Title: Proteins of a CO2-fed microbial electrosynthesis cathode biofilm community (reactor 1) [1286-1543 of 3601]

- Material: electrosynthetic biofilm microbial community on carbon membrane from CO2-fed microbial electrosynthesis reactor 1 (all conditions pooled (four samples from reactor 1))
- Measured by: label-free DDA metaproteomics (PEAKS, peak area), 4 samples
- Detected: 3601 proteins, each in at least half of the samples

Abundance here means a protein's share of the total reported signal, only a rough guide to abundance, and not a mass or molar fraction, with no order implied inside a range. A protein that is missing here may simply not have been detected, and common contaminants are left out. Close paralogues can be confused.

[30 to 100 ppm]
Gene or accession	Name
AGIHAKBB_02164	Dihydrolipoyl dehydrogenase
AGIHAKBB_02232	Protein translocase subunit SecD
AGIHAKBB_04699	(S)-ureidoglycine--glyoxylate transaminase
AGIHAKBB_04831	2-dehydro-3-deoxyphosphooctonate aldolase
AGIHAKBB_04939	Putative niacin/nicotinamide transporter NaiP
AGIHAKBB_05157	Xaa-Pro dipeptidase
AGIHAKBB_06013	Elongation factor G
AGIHAKBB_06202	Triosephosphate isomerase
AGIHAKBB_06236	Proline--tRNA ligase
AGIHAKBB_06840	hypothetical protein
AGIHAKBB_09574	5-oxoprolinase subunit A
AGIHAKBB_102856	N-acetylglucosamine-6-phosphate deacetylase
AGIHAKBB_102920	L-glutamine:2-deoxy-scyllo-inosose aminotransferase
AGIHAKBB_103086	hypothetical protein
AGIHAKBB_10696	Malate dehydrogenase
AGIHAKBB_109601	hypothetical protein
AGIHAKBB_111348	Caffeyl-CoA reductase-Etf complex subunit CarD
AGIHAKBB_119299	hypothetical protein
AGIHAKBB_119598	hypothetical protein
AGIHAKBB_119648	hypothetical protein
AGIHAKBB_13620	hypothetical protein
AGIHAKBB_16774	hypothetical protein
AGIHAKBB_16799	hypothetical protein
AGIHAKBB_19558	L-2-hydroxyglutarate dehydrogenase
AGIHAKBB_19934	Cobalt-factor III methyltransferase
AGIHAKBB_20150	Aspartyl/glutamyl-tRNA(Asn/Gln) amidotransferase subunit B
AGIHAKBB_23090	hypothetical protein
AGIHAKBB_23098	Ketol-acid reductoisomerase (NAD(+))
AGIHAKBB_23557	8-methylmenaquinol:fumarate reductase membrane anchor subunit
AGIHAKBB_23919	hypothetical protein
AGIHAKBB_24200	hypothetical protein
AGIHAKBB_27281	NADP-reducing hydrogenase subunit HndD
AGIHAKBB_28485	D-3-phosphoglycerate dehydrogenase
AGIHAKBB_28486	hypothetical protein
AGIHAKBB_29206	hypothetical protein
AGIHAKBB_31243	hypothetical protein
AGIHAKBB_33652	hypothetical protein
AGIHAKBB_35792	TonB-dependent receptor P3
AGIHAKBB_36368	Phosphate acetyltransferase
AGIHAKBB_37208	Serine hydroxymethyltransferase
AGIHAKBB_37523	Phosphoribosylaminoimidazole-succinocarboxamide synthase
AGIHAKBB_39979	Thiol peroxidase
AGIHAKBB_41365	hypothetical protein
AGIHAKBB_41496	Glycine cleavage system H protein
AGIHAKBB_44466	hypothetical protein
AGIHAKBB_54232	Alanine racemase 1
AGIHAKBB_58954	hypothetical protein
AGIHAKBB_59475	Nicotinate dehydrogenase medium molybdopterin subunit
AGIHAKBB_62909	hypothetical protein
AGIHAKBB_63241	Uridylate kinase
AGIHAKBB_63697	hypothetical protein
AGIHAKBB_63876	Choloylglycine hydrolase
AGIHAKBB_63919	hypothetical protein
AGIHAKBB_64685	Glycine--tRNA ligase
AGIHAKBB_64799	hypothetical protein
AGIHAKBB_64801	Light-independent protochlorophyllide reductase iron-sulfur ATP-binding protein
AGIHAKBB_65229	30S ribosomal protein S4
AGIHAKBB_65242	50S ribosomal protein L6
AGIHAKBB_65245	50S ribosomal protein L5
AGIHAKBB_65258	30S ribosomal protein S10
AGIHAKBB_65353	hypothetical protein
AGIHAKBB_65434	Dihydroorotase
AGIHAKBB_65470	Glutamine synthetase
AGIHAKBB_67284	hypothetical protein
AGIHAKBB_67935	6-carboxy-5 6 7 8-tetrahydropterin synthase
AGIHAKBB_68024	Transcription elongation factor GreA
AGIHAKBB_68082	50S ribosomal protein L1
AGIHAKBB_68098	50S ribosomal protein L22
AGIHAKBB_68249	hypothetical protein
AGIHAKBB_68836	GMP synthase [glutamine-hydrolyzing]
AGIHAKBB_68899	Phosphoribosylaminoimidazole-succinocarboxamide synthase
AGIHAKBB_68941	hypothetical protein
AGIHAKBB_69365	Nicotinate phosphoribosyltransferase pncB1
AGIHAKBB_69703	3-dehydroquinate dehydratase
AGIHAKBB_69758	LL-diaminopimelate aminotransferase
AGIHAKBB_71485	Thiol peroxidase
AGIHAKBB_74588	TonB-dependent receptor P26
AGIHAKBB_81378	Sulfate adenylyltransferase
AGIHAKBB_83039	hypothetical protein
AGIHAKBB_84800	ATP-dependent zinc metalloprotease FtsH
AGIHAKBB_89129	Cytosol non-specific dipeptidase
AGIHAKBB_90298	Uroporphyrinogen decarboxylase
AGIHAKBB_93188	Butyrate--acetoacetate CoA-transferase subunit B
AGIHAKBB_93815	60 kDa chaperonin
AGIHAKBB_95982	Hydroxypyruvate reductase
AGIHAKBB_97372	PTS system mannose-specific EIID component

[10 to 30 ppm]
Gene or accession	Description
AGIHAKBB_00622	Pyridoxal 5'-phosphate synthase subunit PdxS
AGIHAKBB_00975	Citrate synthase 1
AGIHAKBB_01068	GDP-perosamine synthase
AGIHAKBB_01140	Glucose-6-phosphate isomerase
AGIHAKBB_01331	hypothetical protein
AGIHAKBB_02127	Aconitate hydratase A
AGIHAKBB_02497	Elongation factor Tu
AGIHAKBB_02719	N5-carboxyaminoimidazole ribonucleotide mutase
AGIHAKBB_04502	2-methoxy-6-polyprenyl-1 4-benzoquinol methylase mitochondrial
AGIHAKBB_04805	Lactate racemase
AGIHAKBB_05270	hypothetical protein
AGIHAKBB_05284	Acetoin:2 6-dichlorophenolindophenol oxidoreductase subunit beta
AGIHAKBB_05373	hypothetical protein
AGIHAKBB_05384	ATP phosphoribosyltransferase
AGIHAKBB_05810	Oligoendopeptidase F plasmid
AGIHAKBB_06518	hypothetical protein
AGIHAKBB_06685	5'-deoxyadenosine deaminase
AGIHAKBB_07908	hypothetical protein
AGIHAKBB_09542	Periplasmic oligopeptide-binding protein
AGIHAKBB_104057	hypothetical protein
AGIHAKBB_105164	L-cystine-binding protein FliY
AGIHAKBB_105176	Oligopeptide-binding protein AppA
AGIHAKBB_105294	Tryptophan synthase alpha chain
AGIHAKBB_105527	Kynurenine formamidase
AGIHAKBB_10895	hypothetical protein
AGIHAKBB_10896	hypothetical protein
AGIHAKBB_110201	hypothetical protein
AGIHAKBB_111831	Vitamin B12 transporter BtuB
AGIHAKBB_114146	hypothetical protein
AGIHAKBB_114258	Rubrerythrin
AGIHAKBB_115092	hypothetical protein
AGIHAKBB_11551	hypothetical protein
AGIHAKBB_11585	hypothetical protein
AGIHAKBB_116159	Succinate--CoA ligase
AGIHAKBB_116160	Succinate--CoA ligase
AGIHAKBB_11788	Chaperone protein DnaK
AGIHAKBB_119103	2 3-diketo-L-gulonate-binding periplasmic protein YiaO
AGIHAKBB_119594	L-fucose isomerase
AGIHAKBB_12005	hypothetical protein
AGIHAKBB_12517	Elongation factor Tu
AGIHAKBB_13715	Fructose-1 6-bisphosphate aldolase/phosphatase
AGIHAKBB_16771	SusD-like protein P2
AGIHAKBB_17327	hypothetical protein
AGIHAKBB_17458	Phosphoribosylamine--glycine ligase
AGIHAKBB_19709	Phospho-2-dehydro-3-deoxyheptonate aldolase
AGIHAKBB_19932	Cobalt-precorrin-4 C(11)-methyltransferase
AGIHAKBB_20114	Hydroperoxy fatty acid reductase gpx1
AGIHAKBB_20227	Multiple sugar-binding periplasmic receptor ChvE
AGIHAKBB_21607	Pyruvate:ferredoxin oxidoreductase
AGIHAKBB_21673	TonB-dependent receptor P3
AGIHAKBB_23229	hypothetical protein
AGIHAKBB_23279	hypothetical protein
AGIHAKBB_23301	RNA-splicing ligase RtcB
AGIHAKBB_23603	hypothetical protein
AGIHAKBB_23639	Enolase 2
AGIHAKBB_23810	hypothetical protein
AGIHAKBB_23831	hypothetical protein
AGIHAKBB_23887	hypothetical protein
AGIHAKBB_24023	hypothetical protein
AGIHAKBB_24139	Vitamin B12 import ATP-binding protein BtuD
AGIHAKBB_26455	hypothetical protein
AGIHAKBB_28034	Homoisocitrate dehydrogenase
AGIHAKBB_28070	S-adenosylmethionine synthase
AGIHAKBB_28127	hypothetical protein
AGIHAKBB_28166	Argininosuccinate synthase
AGIHAKBB_28199	Proteasome subunit beta
AGIHAKBB_28213	GTP cyclohydrolase FolE2
AGIHAKBB_28302	Inositol-3-phosphate synthase
AGIHAKBB_28518	V-type sodium ATPase subunit D
AGIHAKBB_30414	Membrane lipoprotein TmpC
AGIHAKBB_33235	Fumarate reductase flavoprotein subunit
AGIHAKBB_35464	Rubrerythrin-1
AGIHAKBB_35789	hypothetical protein
AGIHAKBB_35790	TonB-dependent receptor P3
AGIHAKBB_36971	D-methionine-binding lipoprotein MetQ
AGIHAKBB_37085	GTP-sensing transcriptional pleiotropic repressor CodY
AGIHAKBB_37108	Acetate kinase
AGIHAKBB_37308	manganese-dependent inorganic pyrophosphatase
AGIHAKBB_37448	Glycerol kinase
AGIHAKBB_37450	Glycerol uptake facilitator protein
AGIHAKBB_37459	3-isopropylmalate dehydrogenase
AGIHAKBB_37678	Propanediol dehydratase small subunit
AGIHAKBB_37940	hypothetical protein
AGIHAKBB_39536	Protein LemA
AGIHAKBB_39632	2 3-bisphosphoglycerate-dependent phosphoglycerate mutase
AGIHAKBB_40244	Tyrosine phenol-lyase
AGIHAKBB_41773	DNA-directed RNA polymerase subunit beta'
AGIHAKBB_42006	hypothetical protein
AGIHAKBB_42327	Phosphoenolpyruvate carboxykinase (ATP)
AGIHAKBB_45351	Triosephosphate isomerase
AGIHAKBB_46722	Superoxide dismutase
AGIHAKBB_53085	Membrane lipoprotein TmpC
AGIHAKBB_53531	Amino-acid carrier protein AlsT
AGIHAKBB_54330	S-adenosylmethionine synthase
AGIHAKBB_58523	hypothetical protein
AGIHAKBB_59309	TRAP-T-associated universal stress protein TeaD
AGIHAKBB_59889	hypothetical protein
AGIHAKBB_60650	Leucine- isoleucine- valine- threonine- and alanine-binding protein
AGIHAKBB_62314	Alanine dehydrogenase
AGIHAKBB_62590	hypothetical protein
AGIHAKBB_62925	hypothetical protein
AGIHAKBB_63289	Transcriptional regulator DauR
AGIHAKBB_63410	hypothetical protein
AGIHAKBB_63740	Deoxyribose-phosphate aldolase 1
AGIHAKBB_64125	1 3-propanediol dehydrogenase
AGIHAKBB_64227	hypothetical protein
AGIHAKBB_64431	Peptidyl-prolyl cis-trans isomerase B
AGIHAKBB_64522	S-ribosylhomocysteine lyase
AGIHAKBB_64728	Protein translocase subunit SecF
AGIHAKBB_64729	Protein translocase subunit SecDF
AGIHAKBB_64840	hypothetical protein
AGIHAKBB_64841	Ribosome hibernation promotion factor
AGIHAKBB_64955	Thioredoxin
AGIHAKBB_64956	putative pyridine nucleotide-disulfide oxidoreductase RclA
AGIHAKBB_65022	hypothetical protein
AGIHAKBB_65027	hypothetical protein
AGIHAKBB_65144	hypothetical protein
AGIHAKBB_65169	putative formate transporter 1
AGIHAKBB_65237	Protein translocase subunit SecY
AGIHAKBB_65247	50S ribosomal protein L14
AGIHAKBB_65250	50S ribosomal protein L16
AGIHAKBB_65256	50S ribosomal protein L4
AGIHAKBB_65347	hypothetical protein
AGIHAKBB_65428	Protein/nucleic acid deglycase 2
AGIHAKBB_65433	Orotidine 5'-phosphate decarboxylase
AGIHAKBB_65570	hypothetical protein
AGIHAKBB_66093	Oligopeptide transport ATP-binding protein OppD
AGIHAKBB_67054	hypothetical protein
AGIHAKBB_67324	2 3-dimethylmalate dehydratase small subunit
AGIHAKBB_67336	Pyrimidine/purine nucleoside phosphorylase
AGIHAKBB_67614	Beta sliding clamp
AGIHAKBB_67862	Phosphoribosylformylglycinamidine synthase
AGIHAKBB_68096	50S ribosomal protein L2
AGIHAKBB_68103	50S ribosomal protein L14
AGIHAKBB_68107	30S ribosomal protein S8
AGIHAKBB_68114	Adenylate kinase
AGIHAKBB_68122	50S ribosomal protein L17
AGIHAKBB_68236	Carnitine transport ATP-binding protein OpuCA
AGIHAKBB_68294	Vitamin B12 transporter BtuB
AGIHAKBB_68656	O-acetyl-L-homoserine sulfhydrylase
AGIHAKBB_68897	Adenine permease AdeQ
AGIHAKBB_69098	Cell shape-determining protein MreB
AGIHAKBB_69112	50S ribosomal protein L21
AGIHAKBB_69159	Leucine--tRNA ligase
AGIHAKBB_69274	Cobalt-precorrin-8 methylmutase
AGIHAKBB_69366	hypothetical protein
AGIHAKBB_69395	hypothetical protein
AGIHAKBB_69396	Chemotaxis protein CheY
AGIHAKBB_69452	Ribonuclease J1
AGIHAKBB_69463	DEAD-box ATP-dependent RNA helicase CshA
AGIHAKBB_69468	Stage V sporulation protein S
AGIHAKBB_69608	Nitrite reductase
AGIHAKBB_69639	hypothetical protein
AGIHAKBB_69752	Pyruvate synthase subunit PorC
AGIHAKBB_69828	Pyrroline-5-carboxylate reductase
AGIHAKBB_70008	Oxaloacetate decarboxylase alpha chain
AGIHAKBB_70649	Alpha-L-rhamnosidase
AGIHAKBB_72459	Glutamate mutase sigma subunit
AGIHAKBB_73683	hypothetical protein
AGIHAKBB_76732	hypothetical protein
AGIHAKBB_77817	TonB-dependent receptor P26
AGIHAKBB_78827	hypothetical protein
AGIHAKBB_80539	hypothetical protein
AGIHAKBB_82342	Aspartate aminotransferase
AGIHAKBB_88455	hypothetical protein
AGIHAKBB_90208	hypothetical protein
AGIHAKBB_90905	Enolase
AGIHAKBB_92259	hypothetical protein
AGIHAKBB_93820	Protein LemA
AGIHAKBB_94263	GTP-sensing transcriptional pleiotropic repressor CodY
AGIHAKBB_95356	Phosphoserine aminotransferase
AGIHAKBB_97844	hypothetical protein